# Protein content of FACS-sorted human MCF10A breast epithelial cells grown alone [1-211 of 7196]

MCF10A is a non-tumorigenic human mammary epithelial cell line widely used as a model of normal breast epithelium. Here red-labelled MCF10A cells were grown on their own and recovered by fluorescence-activated cell sorting before whole-cell proteome analysis. They serve as the baseline against which a transformed derivative and co-cultured cells were compared, in a study of tunneling nanotubes, the thin actin-based bridges that carry material between cells.

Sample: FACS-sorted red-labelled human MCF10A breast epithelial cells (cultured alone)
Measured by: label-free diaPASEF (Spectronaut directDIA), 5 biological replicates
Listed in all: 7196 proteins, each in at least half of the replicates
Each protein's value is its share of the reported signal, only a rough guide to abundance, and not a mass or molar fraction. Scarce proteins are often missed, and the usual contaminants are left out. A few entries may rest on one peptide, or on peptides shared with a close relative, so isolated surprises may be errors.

gene	protein name	abundance (%)
ACTB	Actin, cytoplasmic 1	1.4
H4C1	Histone H4	1.3
H2BC12/H2BC5/H2BC4/…	Histone H2B type 1-K	0.85
HSP90AB1	Heat shock protein HSP 90-beta	0.82
PKM	Pyruvate kinase PKM	0.79
LDHA	L-lactate dehydrogenase A chain	0.67
HSPA1A/HSPA1B	Heat shock 70 kDa protein 1A	0.66
ANXA2	Annexin A2	0.59
PRDX1	Peroxiredoxin-1	0.53
H1-4	Histone H1.4	0.52
HSPD1	60 kDa heat shock protein, mitochondrial	0.5
PFN1	Profilin-1	0.47
ALDOA	Fructose-bisphosphate aldolase A	0.47
ATP5F1A	ATP synthase F(1) complex subunit alpha, mitochondrial	0.46
NCL	Nucleolin	0.45
HSPE1	10 kDa heat shock protein, mitochondrial	0.45
VIM	Vimentin	0.45
YWHAZ	14-3-3 protein zeta/delta	0.44
HSPA8	Heat shock cognate 71 kDa protein	0.44
HNRNPA2B1	Heterogeneous nuclear ribonucleoproteins A2/B1	0.38
NME2	Nucleoside diphosphate kinase B	0.37
PPIA	Peptidyl-prolyl cis-trans isomerase A	0.37
ENO1	Alpha-enolase	0.36
GSTP1	Glutathione S-transferase P	0.36
LDHB	L-lactate dehydrogenase B chain	0.36
H2AC11/H2AC20/H2AC18/…	Histone H2A type 1	0.35
PRDX6	Peroxiredoxin-6	0.35
H3C1/H3-4/H3C15	Histone H3.1	0.33
HSPA9	Stress-70 protein, mitochondrial	0.33
EEF2	Elongation factor 2	0.32
KRT18	Keratin, type I cytoskeletal 18	0.32
TUBA1B	Tubulin alpha-1B chain	0.32
TPI1	Triosephosphate isomerase	0.32
TXN	Thioredoxin	0.31
ATP5F1B	ATP synthase F(1) complex subunit beta, mitochondrial	0.31
RPSA	Small ribosomal subunit protein uS2	0.31
PDIA3	Protein disulfide-isomerase A3	0.3
H1-5	Histone H1.5	0.3
RACK1	Small ribosomal subunit protein RACK1	0.29
HSPA5	Endoplasmic reticulum chaperone BiP	0.29
HNRNPU	Heterogeneous nuclear ribonucleoprotein U	0.29
YWHAB	14-3-3 protein beta/alpha	0.29
HSP90AA1	Heat shock protein HSP 90-alpha	0.29
EEF1A1	Elongation factor 1-alpha 1	0.28
SLC25A5	ADP/ATP translocase 2	0.28
CCT8	T-complex protein 1 subunit theta	0.28
VDAC1	Non-selective voltage-gated ion channel VDAC1	0.28
RPS27A	Ubiquitin-ribosomal protein eS31 fusion protein	0.28
RPS25	Small ribosomal subunit protein eS25	0.27
RPL23A	Large ribosomal subunit protein uL23	0.27
H2BC11/H2BC17/H2BC3/…	Histone H2B type 1-J	0.27
HSP90B1	Endoplasmin	0.26
RPL10A	Large ribosomal subunit protein uL1	0.26
RPS3	Small ribosomal subunit protein uS3	0.26
RPS4X	Small ribosomal subunit protein eS4, X isoform	0.26
RAN	GTP-binding nuclear protein Ran	0.25
GAPDH	Glyceraldehyde-3-phosphate dehydrogenase	0.25
RPL8	Large ribosomal subunit protein uL2	0.24
PLEC	Plectin	0.23
FDPS	Farnesyl pyrophosphate synthase	0.22
RPL27A	Large ribosomal subunit protein uL15	0.22
RPL7	Large ribosomal subunit protein uL30	0.22
LMNA	Prelamin-A/C	0.22
NNMT	Nicotinamide N-methyltransferase	0.21
FASN	Fatty acid synthase	0.2
VDAC2	Non-selective voltage-gated ion channel VDAC2	0.2
KRT7	Keratin, type II cytoskeletal 7	0.2
MDH2	Malate dehydrogenase, mitochondrial	0.2
RPS6	Small ribosomal subunit protein eS6	0.2
CCT4	T-complex protein 1 subunit delta	0.2
TKT	Transketolase	0.2
RPS13	Small ribosomal subunit protein uS15	0.2
PHB2	Prohibitin-2	0.2
HNRNPK	Heterogeneous nuclear ribonucleoprotein K	0.19
RPS14	Small ribosomal subunit protein uS11	0.19
RPL35	Large ribosomal subunit protein uL29	0.19
SOD2	Superoxide dismutase [Mn], mitochondrial	0.19
RPL26	Large ribosomal subunit protein uL24	0.19
RPLP0	Large ribosomal subunit protein uL10	0.19
TUBB4B	Tubulin beta-4B chain	0.19
H1-1	Histone H1.1	0.19
SLC3A2	Amino acid transporter heavy chain SLC3A2	0.18
EFTUD2	116 kDa U5 small nuclear ribonucleoprotein component	0.18
ANXA1	Annexin A1	0.17
RPS9	Small ribosomal subunit protein uS4	0.17
RPL17	Large ribosomal subunit protein uL22	0.17
RPL15	Large ribosomal subunit protein eL15	0.17
CCT3	T-complex protein 1 subunit gamma	0.17
RPS15A	Small ribosomal subunit protein uS8	0.17
EIF4A1	Eukaryotic initiation factor 4A-I	0.17
RPS23	Small ribosomal subunit protein uS12	0.17
HNRNPR	Heterogeneous nuclear ribonucleoprotein R	0.17
PPIB	Peptidyl-prolyl cis-trans isomerase B	0.17
FSCN1	Fascin	0.17
DDX5	Probable ATP-dependent RNA helicase DDX5	0.17
RPL7A	Large ribosomal subunit protein eL8	0.17
RPL30	Large ribosomal subunit protein eL30	0.17
CANX	Calnexin	0.17
RPS18	Small ribosomal subunit protein uS13	0.17
RPS19	Small ribosomal subunit protein eS19	0.16
HNRNPC	Heterogeneous nuclear ribonucleoproteins C1/C2	0.16
PHB1	Prohibitin 1	0.16
PRDX2	Peroxiredoxin-2	0.16
TAGLN2	Transgelin-2	0.16
RPL13	Large ribosomal subunit protein eL13	0.16
CFL1	Cofilin-1	0.16
S100A6	Protein S100-A6	0.16
SLC25A3	Solute carrier family 25 member 3	0.16
HNRNPD	Heterogeneous nuclear ribonucleoprotein D0	0.16
NUDT19	Acyl-coenzyme A diphosphatase NUDT19	0.16
CFL2	Cofilin-2	0.16
NAMPT	Nicotinamide phosphoribosyltransferase	0.15
ACTN4	Alpha-actinin-4	0.15
ATP5PO	ATP synthase peripheral stalk subunit OSCP, mitochondrial	0.15
ATP1A1	Sodium/potassium-transporting ATPase subunit alpha-1	0.15
RPL3	Large ribosomal subunit protein uL3	0.15
AHNAK	Neuroblast differentiation-associated protein AHNAK	0.15
RPS11	Small ribosomal subunit protein uS17	0.15
PGK1	Phosphoglycerate kinase 1	0.15
SLC7A5	Large neutral amino acids transporter small subunit 1	0.15
RPS26/RPS26P11	Small ribosomal subunit protein eS26	0.15
MIF	Macrophage migration inhibitory factor	0.15
RPL35A	Large ribosomal subunit protein eL33	0.15
RPL12	Large ribosomal subunit protein uL11	0.15
PA2G4	Proliferation-associated protein 2G4	0.15
RPS20	Small ribosomal subunit protein uS10	0.14
YWHAE	14-3-3 protein epsilon	0.14
PARP1	Poly [ADP-ribose] polymerase 1	0.14
ACLY	ATP-citrate synthase	0.14
RPL18	Large ribosomal subunit protein eL18	0.14
HNRNPLL	Heterogeneous nuclear ribonucleoprotein L-like	0.14
RPL22	Large ribosomal subunit protein eL22	0.14
PCBP2	Poly(rC)-binding protein 2	0.14
CTSD	Cathepsin D	0.14
CS	Citrate synthase, mitochondrial	0.14
MDH1	Malate dehydrogenase, cytoplasmic	0.14
MACROH2A1	Core histone macro-H2A.1	0.14
HSPA4	Heat shock 70 kDa protein 4	0.13
SHMT2	Serine hydroxymethyltransferase, mitochondrial	0.13
HNRNPA1	Heterogeneous nuclear ribonucleoprotein A1	0.13
PARK7	Parkinson disease protein 7	0.13
KRT8	Keratin, type II cytoskeletal 8	0.13
MYH9	Myosin-9	0.13
NONO	Non-POU domain-containing octamer-binding protein	0.13
CCT6A	T-complex protein 1 subunit zeta	0.13
RUVBL2	RuvB-like 2	0.13
AHCY	Adenosylhomocysteinase	0.13
RPL11	Large ribosomal subunit protein uL5	0.12
CCT2	T-complex protein 1 subunit beta	0.12
HADHB	Trifunctional enzyme subunit beta, mitochondrial	0.12
RPL31	Large ribosomal subunit protein eL31	0.12
SERPINB5	Serpin B5	0.12
HMGB3	High mobility group protein B3	0.12
GOT2	Aspartate aminotransferase, mitochondrial	0.12
EIF5A	Eukaryotic translation initiation factor 5A-1	0.12
CALR	Calreticulin	0.12
GPI	Glucose-6-phosphate isomerase	0.12
PEBP1	Phosphatidylethanolamine-binding protein 1	0.12
TUBB	Tubulin beta chain	0.12
RPS3A	Small ribosomal subunit protein eS1	0.12
ARF1	ADP-ribosylation factor 1	0.12
SFN	14-3-3 protein sigma	0.12
RPN1	Dolichyl-diphosphooligosaccharide--protein glycosyltransferase subunit 1	0.11
TALDO1	Transaldolase	0.11
LRRC59	Leucine-rich repeat-containing protein 59	0.11
TCP1	T-complex protein 1 subunit alpha	0.11
PGD	6-phosphogluconate dehydrogenase, decarboxylating	0.11
RPL10	Large ribosomal subunit protein uL16	0.11
FBL	rRNA 2'-O-methyltransferase fibrillarin	0.11
PAICS	Bifunctional phosphoribosylaminoimidazole carboxylase/phosphoribosylaminoimidazole succinocarboxamide synthetase	0.11
GSTO1	Glutathione S-transferase omega-1	0.11
PYGM	Glycogen phosphorylase, muscle form	0.11
VCP	Transitional endoplasmic reticulum ATPase	0.11
RPL21	Large ribosomal subunit protein eL21	0.11
RPL13A	Large ribosomal subunit protein uL13	0.11
STIP1	Stress-induced-phosphoprotein 1	0.11
RPL14	Large ribosomal subunit protein eL14	0.1
EEF1B2	Elongation factor 1-beta	0.1
PGAM1	Phosphoglycerate mutase 1	0.1
TPM2	Tropomyosin beta chain	0.1
ANXA5	Annexin A5	0.1
CCT7	T-complex protein 1 subunit eta	0.1
SET	Protein SET	0.1
RPS16	Small ribosomal subunit protein uS9	0.1
UBA1	Ubiquitin-like modifier-activating enzyme 1	0.1
ACAA2	3-ketoacyl-CoA thiolase, mitochondrial	0.1
XRCC6	X-ray repair cross-complementing protein 6	0.1
NQO1	NAD(P)H dehydrogenase [quinone] 1	0.1
AKR1B1	Aldo-keto reductase family 1 member B1	0.099
TRAP1	Heat shock protein 75 kDa, mitochondrial	0.099
CLTC	Clathrin heavy chain 1	0.099
PYGB	Glycogen phosphorylase, brain form	0.098
S100A8	Protein S100-A8	0.098
CCT5	T-complex protein 1 subunit epsilon	0.097
PSMA1	Proteasome subunit alpha type-1	0.097
PSMA7	Proteasome subunit alpha type-7	0.097
FKBP5	Peptidyl-prolyl cis-trans isomerase FKBP5	0.097
HNRNPM	Heterogeneous nuclear ribonucleoprotein M	0.096
FMO4	Dimethylaniline monooxygenase [N-oxide-forming] 4	0.096
DHX9	ATP-dependent RNA helicase A	0.096
HNRNPAB	Heterogeneous nuclear ribonucleoprotein A/B	0.095
P4HB	Protein disulfide-isomerase	0.095
LMNB1	Lamin-B1	0.095
EEF1G	Elongation factor 1-gamma	0.095
RPLP2	Large ribosomal subunit protein P2	0.095
HSPB1	Heat shock protein beta-1	0.094
MSN	Moesin	0.094
SLC25A4	ADP/ATP translocase 1	0.093
FH	Fumarate hydratase, mitochondrial	0.093
ACAT1	Acetyl-CoA acetyltransferase, mitochondrial	0.093
TUFM	Elongation factor Tu, mitochondrial	0.093

Glycolytic enzymes (PKM, LDHA, ALDOA, ENO1), chaperones and core histones dominate the most abundant proteins, as expected for proliferating cultured cells. Both the epithelial keratin KRT18 and vimentin are abundant, in line with the partly mesenchymal character of MCF10A cells.